Fjoh_0504 – Uncharacterized protein in Flavobacterium johnsoniae

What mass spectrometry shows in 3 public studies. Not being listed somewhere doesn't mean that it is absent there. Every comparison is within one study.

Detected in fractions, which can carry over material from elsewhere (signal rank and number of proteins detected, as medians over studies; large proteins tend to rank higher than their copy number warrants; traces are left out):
* cultured cells, soluble fraction [no. 28 of 2400 (1 study)]
* cultured cells, membranes [no. 160 of 1700 (2 studies, 51 to 270)]
* cultured cells, outer membrane [no. 350 of 1800 (1 study)]
* cultured cells, culture medium [no. 340 of 1200 (1 study)]

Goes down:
* membranes of Flavobacterium johnsoniae UW101 bamA depletion strain grown in CYE medium; BamA depletion (aTC removed 6 h) vs BamA induced (with aTC): 5.6× (n=3)